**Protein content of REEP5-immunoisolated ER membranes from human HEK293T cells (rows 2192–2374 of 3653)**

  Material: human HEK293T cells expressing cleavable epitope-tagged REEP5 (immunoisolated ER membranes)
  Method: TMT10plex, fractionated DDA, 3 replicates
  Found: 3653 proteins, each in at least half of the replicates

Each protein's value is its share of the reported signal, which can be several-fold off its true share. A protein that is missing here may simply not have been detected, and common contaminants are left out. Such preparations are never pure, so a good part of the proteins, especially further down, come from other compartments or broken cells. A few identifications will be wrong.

| Rank | Symbol | Protein name | Abundance (ppm) | Known location |
| --- | --- | --- | --- | --- |
| 2192 | TSC1 | Hamartin | 14 | lysosome and cytoplasm |
| 2193 | LRP6 | Low-density lipoprotein receptor-related protein 6 | 14 | cell membrane and endoplasmic reticulum |
| 2194 | RNF10 | E3 ubiquitin-protein ligase RNF10 | 14 | cytoplasm and nucleus |
| 2195 | TRIP4 | Activating signal cointegrator 1 | 14 | nucleus and cytoplasm |
| 2196 | APOOL | MICOS complex subunit MIC27 | 14 | mitochondrion |
| 2197 | TARS2 | Threonine--tRNA ligase, mitochondrial | 14 | mitochondrion |
| 2198 | PEX19 | Peroxisomal biogenesis factor 19 | 14 | cytoplasm and peroxisome |
| 2199 | SNRNP27 | U4/U6.U5 small nuclear ribonucleoprotein 27 kDa protein | 14 | nucleus |
| 2200 | STK11IP | Serine/threonine-protein kinase 11-interacting protein | 14 | cytoplasm |
| 2201 | EEF1AKMT4 | EEF1A lysine methyltransferase 4 | 14 |  |
| 2202 | C2CD3 | C2 domain-containing protein 3 | 14 | cytoplasm and cytoskeleton |
| 2203 | PAM | Peptidyl-glycine alpha-amidating monooxygenase | 14 | cytoplasmic vesicle and secretory vesicle membrane |
| 2204 | DNMBP | Dynamin-binding protein | 14 | cytoplasm and Golgi |
| 2205 | POLR2G | DNA-directed RNA polymerase II subunit RPB7 | 14 | nucleus |
| 2206 | GCFC2 | Intron Large complex component GCFC2 | 14 | nucleus and nucleoplasm |
| 2207 | ABHD11 | sn-1-specific diacylglycerol lipase ABHD11 | 14 | mitochondrion |
| 2208 | TTC38 | Tetratricopeptide repeat protein 38 | 14 |  |
| 2209 | CPE | Carboxypeptidase E | 14 | cytoplasmic vesicle and secretory vesicle |
| 2210 | AGAP1 | Arf-GAP with GTPase, ANK repeat and PH domain-containing protein 1 | 14 | cytoplasm |
| 2211 | MAP7 | Ensconsin | 14 | cytoplasm and perinuclear region |
| 2212 | RRAGD | Ras-related GTP-binding protein D | 14 | cytoplasm and nucleus |
| 2213 | PPP6R2 | Serine/threonine-protein phosphatase 6 regulatory subunit 2 | 14 | cytoplasm |
| 2214 | SIPA1L1 | Signal-induced proliferation-associated 1-like protein 1 | 14 | cytoplasm and cytoskeleton |
| 2215 | DCAF8 | DDB1- and CUL4-associated factor 8 | 14 | nucleus and cytoplasm |
| 2216 | CCDC8 | Coiled-coil domain-containing protein 8 | 14 | cytoplasm and cytoskeleton |
| 2217 | GNPTAB | N-acetylglucosamine-1-phosphotransferase subunits alpha/beta | 14 | Golgi |
| 2218 | RBM42 | RNA-binding protein 42 | 14 | nucleus and cytoplasm |
| 2219 | CSRP2 | Cysteine and glycine-rich protein 2 | 14 | nucleus |
| 2220 | DNA2 | DNA replication ATP-dependent helicase/nuclease DNA2 | 14 | nucleus and mitochondrion |
| 2221 | MCAM | Cell surface glycoprotein MUC18 | 14 | membrane |
| 2222 | USP16 | Ubiquitin carboxyl-terminal hydrolase 16 | 14 | nucleus and cytoplasm |
| 2223 | BCORL1 | BCL-6 corepressor-like protein 1 | 14 | nucleus |
| 2224 | ASAP1 | Arf-GAP with SH3 domain, ANK repeat and PH domain-containing protein 1 | 14 | cytoplasm and membrane |
| 2225 | VANGL2 | Vang-like protein 2 | 14 | cell membrane |
| 2226 | CHDH | Choline dehydrogenase, mitochondrial | 14 | mitochondrion |
| 2227 | GGA2 | ADP-ribosylation factor-binding protein GGA2 | 14 | Golgi and endosome membrane |
| 2228 | ATF1 | Cyclic AMP-dependent transcription factor ATF-1 | 14 | nucleus |
| 2229 | VAC14 | Protein VAC14 homolog | 14 | endosome membrane and microsome membrane |
| 2230 | PIP4K2B | Phosphatidylinositol 5-phosphate 4-kinase type-2 beta | 14 | endoplasmic reticulum and cell membrane |
| 2231 | ZNF254 | Zinc finger protein 254 | 14 | nucleus |
| 2232 | SUSD5 | Sushi domain-containing protein 5 | 14 | membrane |
| 2233 | DERA | Deoxyribose-phosphate aldolase | 14 | cytoplasm and cytoplasmic granule |
| 2234 | THAP12 | 52 kDa repressor of the inhibitor of the protein kinase | 14 |  |
| 2235 | PCDH7 | Protocadherin-7 | 14 | cell membrane |
| 2236 | NARS2 | Asparaginyl-tRNA synthetase | 14 | mitochondrion |
| 2237 | YARS2 | Tyrosine--tRNA ligase, mitochondrial | 14 | mitochondrion |
| 2238 | KLHL26 | Kelch-like protein 26 | 14 |  |
| 2239 | TACC2 | Transforming acidic coiled-coil-containing protein 2 | 14 | cytoplasm and nucleus |
| 2240 | UBE2S | Ubiquitin-conjugating enzyme E2 S | 14 |  |
| 2241 | FBN1 | Fibrillin-1 | 14 | secreted and extracellular space |
| 2242 | RRAGA | Ras-related GTP-binding protein A | 14 | cytoplasm and nucleus |
| 2243 | TMEM70 | Transmembrane protein 70, mitochondrial | 14 | mitochondrion |
| 2244 | KLHL11 | Kelch-like protein 11 | 14 |  |
| 2245 | WIZ | Protein Wiz | 14 | nucleus |
| 2246 | BRPF1 | Peregrin | 13 | nucleus and chromosome |
| 2247 | B4GALT5 | Beta-1,4-galactosyltransferase 5 | 13 | Golgi |
| 2248 | TCF25 | Ribosome quality control complex subunit TCF25 | 13 | nucleus and cytoplasm |
| 2249 | EPHA7 | Ephrin type-A receptor 7 | 13 | cell membrane |
| 2250 | RTCA | RNA 3'-terminal phosphate cyclase | 13 | nucleus and nucleoplasm |
| 2251 | RBSN | Rabenosyn-5 | 13 | cell membrane and early endosome membrane |
| 2252 | CSNK1G2 | Casein kinase I isoform gamma-2 | 13 | cytoplasm and cell cortex |
| 2253 | PDK3 | [Pyruvate dehydrogenase (acetyl-transferring)] kinase isozyme 3, mitochondrial | 13 | mitochondrion |
| 2254 | RNGTT | mRNA-capping enzyme | 13 | nucleus |
| 2255 | MOCS3 | Adenylyltransferase and sulfurtransferase MOCS3 | 13 | cytoplasm and cytosol |
| 2256 | SNX7 | Sorting nexin-7 | 13 | early endosome membrane |
| 2257 | HAPLN3 | Hyaluronan and proteoglycan link protein 3 | 13 | secreted and extracellular space |
| 2258 | AGAP3 | Arf-GAP with GTPase, ANK repeat and PH domain-containing protein 3 | 13 | cytoplasm |
| 2259 | NADK2 | NAD kinase 2, mitochondrial | 13 | mitochondrion |
| 2260 | BCL2L13 | Bcl-2-like protein 13 | 13 | mitochondrion and nucleus |
| 2261 | ATG4B | Cysteine protease ATG4B | 13 | cytoplasm and cytosol |
| 2262 | MRPL27 | Large ribosomal subunit protein bL27m | 13 | mitochondrion |
| 2263 | ITGA4 | Integrin alpha-4 | 13 | membrane |
| 2264 | SNX9 | Sorting nexin-9 | 13 | cytoplasmic vesicle membrane and cell membrane |
| 2265 | SEMA4F | Semaphorin-4F | 13 | cell membrane and postsynaptic density |
| 2266 | CLSPN | Claspin | 13 | nucleus |
| 2267 | RANBP10 | Ran-binding protein 10 | 13 | cytoplasm and cytosol |
| 2268 | NOP9 | Nucleolar protein 9 | 13 |  |
| 2269 | FIP1L1 | Pre-mRNA 3'-end-processing factor FIP1 | 13 | nucleus |
| 2270 | AHDC1 | Transcription factor Gibbin | 13 | nucleus and chromosome |
| 2271 | NDUFB10 | NADH dehydrogenase [ubiquinone] 1 beta subcomplex subunit 10 | 13 | mitochondrion |
| 2272 | GPR107 | Protein GPR107 | 13 | cell membrane and Golgi |
| 2273 | ZNF888 | Zinc finger protein 888 | 13 | nucleus |
| 2274 | GSDMA | Gasdermin-A | 13 | cytoplasm and perinuclear region |
| 2275 | JUN | Transcription factor Jun | 13 | nucleus |
| 2276 | UTP23 | rRNA-processing protein UTP23 homolog | 13 | nucleus and nucleolus |
| 2277 | FZD3 | Frizzled-3 | 13 | membrane and cell membrane |
| 2278 | ACAP2 | Arf-GAP with coiled-coil, ANK repeat and PH domain-containing protein 2 | 13 | cell membrane and endosome membrane |
| 2279 | DCBLD1 | Discoidin, CUB and LCCL domain-containing protein 1 | 13 | membrane |
| 2280 | DDI2 | Protein DDI1 homolog 2 | 13 | cytoplasm and cytosol |
| 2281 | NHEJ1 | Non-homologous end-joining factor 1 | 13 | nucleus and chromosome |
| 2282 | KIAA1549 | UPF0606 protein KIAA1549 | 13 | membrane and cell projection |
| 2283 | BMPR2 | Bone morphogenetic protein receptor type-2 | 13 | cell membrane |
| 2284 | OGFOD3 | 2-oxoglutarate and iron-dependent oxygenase domain-containing protein 3 | 13 | membrane |
| 2285 | C1orf198 | Uncharacterized protein C1orf198 | 13 | cytoplasm |
| 2286 | MARCHF7 | E3 ubiquitin-protein ligase MARCHF7 | 13 | cytoplasm |
| 2287 | RBM45 | RNA-binding protein 45 | 13 | cytoplasm and nucleus |
| 2288 | POMGNT1 | Protein O-linked-mannose beta-1,2-N-acetylglucosaminyltransferase 1 | 13 | Golgi |
| 2289 | IDI1 | Isopentenyl-diphosphate Delta-isomerase 1 | 13 | peroxisome |
| 2290 | ZNF700 | Zinc finger protein 700 | 13 | nucleus |
| 2291 | ITCH | E3 ubiquitin-protein ligase Itchy homolog | 13 | cell membrane and cytoplasm |
| 2292 | LEO1 | RNA polymerase-associated protein LEO1 | 13 | nucleus |
| 2293 | TRPS1 | Zinc finger transcription factor Trps1 | 12 | nucleus |
| 2294 | CLK1 | Dual specificity protein kinase CLK1 | 12 | nucleus |
| 2295 | CLN3 | Battenin | 12 | lysosome and late endosome |
| 2296 | GTF2H2 | General transcription factor IIH subunit 2 | 12 | nucleus |
| 2297 | NEO1 | Neogenin | 12 | cell membrane |
| 2298 | SEMA4D | Semaphorin-4D | 12 | cell membrane |
| 2299 | CGRRF1 | Cell growth regulator with RING finger domain protein 1 | 12 | nucleus and endoplasmic reticulum |
| 2300 | CRYBG3 | Very large A-kinase anchor protein | 12 |  |
| 2301 | TBC1D10A | TBC1 domain family member 10A | 12 | cell projection and microvillus |
| 2302 | GPKOW | G-patch domain and KOW motifs-containing protein | 12 | nucleus |
| 2303 | KCTD1 | BTB/POZ domain-containing protein KCTD1 | 12 | nucleus |
| 2304 | FAH | Fumarylacetoacetase | 12 |  |
| 2305 | COP1 | E3 ubiquitin-protein ligase COP1 | 12 | nucleus and cytoplasm |
| 2306 | MLYCD | Malonyl-CoA decarboxylase, mitochondrial | 12 | cytoplasm and mitochondrion |
| 2307 | TNFRSF10D | Tumor necrosis factor receptor superfamily member 10D | 12 | membrane |
| 2308 | NDE1 | Nuclear distribution protein nudE homolog 1 | 12 | cytoplasm and cytoskeleton |
| 2309 | USP25 | Ubiquitin carboxyl-terminal hydrolase 25 | 12 | cytoplasm and nucleus |
| 2310 | SCAI | Protein SCAI | 12 | membrane and nucleus |
| 2311 | MORC3 | MORC family CW-type zinc finger protein 3 | 12 | nucleus and nucleoplasm |
| 2312 | CIBAR1 | CBY1-interacting BAR domain-containing protein 1 | 12 | cytoplasm and cytoskeleton |
| 2313 | CSPP1 | Centrosome and spindle pole-associated protein 1 | 12 | cytoplasm and cytoskeleton |
| 2314 | ZNF468 | Zinc finger protein 468 | 12 | nucleus |
| 2315 | IGSF3 | Immunoglobulin superfamily member 3 | 12 | membrane |
| 2316 | FAM83H | Protein FAM83H | 12 | cytoplasm and cytoskeleton |
| 2317 | NOS1AP | Carboxyl-terminal PDZ ligand of neuronal nitric oxide synthase protein | 12 | cell projection and filopodium |
| 2318 | PIKFYVE | 1-phosphatidylinositol 3-phosphate 5-kinase | 12 | endosome membrane and early endosome membrane |
| 2319 | NDST2 | Bifunctional heparan sulfate N-deacetylase/N-sulfotransferase 2 | 12 | Golgi |
| 2320 | LPGAT1 | Acyl-CoA:lysophosphatidylglycerol acyltransferase 1 | 12 | endoplasmic reticulum |
| 2321 | TMEM63B | Mechanosensitive cation channel TMEM63B | 12 | cell membrane and endoplasmic reticulum |
| 2322 | DHFR | Dihydrofolate reductase | 12 | mitochondrion and cytoplasm |
| 2323 | SMG9 | Nonsense-mediated mRNA decay factor SMG9 | 12 |  |
| 2324 | DZIP3 | E3 ubiquitin-protein ligase DZIP3 | 12 | cytoplasm |
| 2325 | MBTPS1 | Membrane-bound transcription factor site-1 protease | 12 | endoplasmic reticulum and Golgi |
| 2326 | MCCC1 | Methylcrotonoyl-CoA carboxylase subunit alpha, mitochondrial | 12 | mitochondrion |
| 2327 | C6orf89 | Bombesin receptor-activated protein C6orf89 | 12 | Golgi and midbody |
| 2328 | DAZAP1 | DAZ-associated protein 1 | 12 | cytoplasm and nucleus |
| 2329 | PURA | Transcriptional activator protein Pur-alpha | 12 | nucleus |
| 2330 | TENT4A | Terminal nucleotidyltransferase 4A | 12 | cytoplasm and nucleus |
| 2331 | MICU2 | Calcium uptake protein 2, mitochondrial | 12 | mitochondrion |
| 2332 | EFCAB14 | EF-hand calcium-binding domain-containing protein 14 | 12 |  |
| 2333 | WDR55 | WD repeat-containing protein 55 | 12 | nucleus and nucleolus |
| 2334 | CHD9 | Chromodomain-helicase-DNA-binding protein 9 | 12 | cytoplasm and nucleus |
| 2335 | ROR1 | Inactive tyrosine-protein kinase transmembrane receptor ROR1 | 12 | membrane and cell projection |
| 2336 | BCAM | Basal cell adhesion molecule | 12 | cell membrane |
| 2337 | LMF1 | Lipase maturation factor 1 | 12 | endoplasmic reticulum |
| 2338 | PIR | Pirin | 12 | nucleus and cytoplasm |
| 2339 | MARK2 | Serine/threonine-protein kinase MARK2 | 12 | cell membrane and cytoplasm |
| 2340 | ASL | Argininosuccinate lyase | 12 |  |
| 2341 | TSEN2 | tRNA-splicing endonuclease subunit Sen2 | 12 | nucleus and nucleolus |
| 2342 | SAMD1 | Sterile alpha motif domain-containing protein 1 | 12 | nucleus and chromosome |
| 2343 | NEDD4L | E3 ubiquitin-protein ligase NEDD4-like | 12 | cytoplasm and Golgi |
| 2344 | PCDHGA11 | Protocadherin gamma-A11 | 12 | cell membrane |
| 2345 | TRAM2 | Translocating chain-associated membrane protein 2 | 12 | membrane |
| 2346 | SLC30A1 | Proton-coupled zinc antiporter SLC30A1 | 12 | cell membrane and basolateral cell membrane |
| 2347 | RANGRF | Ran guanine nucleotide release factor | 12 | nucleus and cytoplasm |
| 2348 | ALDH6A1 | Methylmalonate-semialdehyde/malonate-semialdehyde dehydrogenase [acylating], mitochondrial | 12 | mitochondrion |
| 2349 | VCAN | Versican core protein | 12 | secreted and extracellular space |
| 2350 | AP1S2 | AP-1 complex subunit sigma-2 | 12 | Golgi and cytoplasmic vesicle membrane |
| 2351 | TFCP2 | Alpha-globin transcription factor CP2 | 12 | nucleus |
| 2352 | HEATR6 | HEAT repeat-containing protein 6 | 12 |  |
| 2353 | FARP1 | FERM, ARHGEF and pleckstrin domain-containing protein 1 | 12 | cell membrane and synapse |
| 2354 | HDAC6 | Protein deacetylase HDAC6 | 12 | cytoplasm and cytoskeleton |
| 2355 | MIGA1 | Mitoguardin 1 | 12 | mitochondrion |
| 2356 | ZNF28 | Zinc finger protein 28 | 12 | nucleus |
| 2357 | PRPS1 | Ribose-phosphate pyrophosphokinase 1 | 12 |  |
| 2358 | MED1 | Mediator of RNA polymerase II transcription subunit 1 | 12 | nucleus |
| 2359 | GPC1 | Glypican-1 | 12 | cell membrane and endosome |
| 2360 | NSL1 | Kinetochore-associated protein NSL1 homolog | 12 | nucleus and chromosome |
| 2361 | FAM136A | Protein FAM136A | 11 |  |
| 2362 | PTMS | Parathymosin | 11 |  |
| 2363 | ZNF362 | Zinc finger protein 362 | 11 | nucleus |
| 2364 | C1QL4 | Complement C1q-like protein 4 | 11 | secreted |
| 2365 | KCNQ5 | Potassium voltage-gated channel subfamily KQT member 5 | 11 | cell membrane |
| 2366 | EPHA4 | Ephrin type-A receptor 4 | 11 | cell membrane and cell projection |
| 2367 | SLC9A7 | Sodium/hydrogen exchanger 7 | 11 | Golgi and recycling endosome membrane |
| 2368 | FSD1 | Fibronectin type III and SPRY domain-containing protein 1 | 11 | cytoplasm and cytoskeleton |
| 2369 | APPL2 | DCC-interacting protein 13-beta | 11 | early endosome membrane and nucleus |
| 2370 | PARVB | Beta-parvin | 11 | cell junction and focal adhesion |
| 2371 | SNX29 | Sorting nexin-29 | 11 |  |
| 2372 | MAP2K7 | Dual specificity mitogen-activated protein kinase kinase 7 | 11 | nucleus and cytoplasm |
| 2373 | TMPPE | Transmembrane protein with metallophosphoesterase domain | 11 | membrane |
| 2374 | WDR81 | WD repeat-containing protein 81 | 11 | early endosome membrane and late endosome membrane |